Title: PTGES3L (prostaglandin E synthase 3 like), Sus scrofa

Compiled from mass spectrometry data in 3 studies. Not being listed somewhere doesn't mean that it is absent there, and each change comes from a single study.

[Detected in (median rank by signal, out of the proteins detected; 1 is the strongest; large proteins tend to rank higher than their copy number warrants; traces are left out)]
fermented sausage (Sus scrofa with Lactococcus lactis); rank 620 of 1900 (1 study)
longissimus dorsi muscle; rank 1400 of 5100 (1 study)
heart left ventricle; rank 1600 of 3500 (1 study)

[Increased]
6 months vs 0 months old, large-body Lijiang pigs [longissimus dorsi muscle of large-body Lijiang pigs]: 2.6× (n=3)
6 months vs 0 months old, small-body Lijiang pigs [longissimus dorsi muscle of small-body Lijiang pigs]: 1.6× (n=3)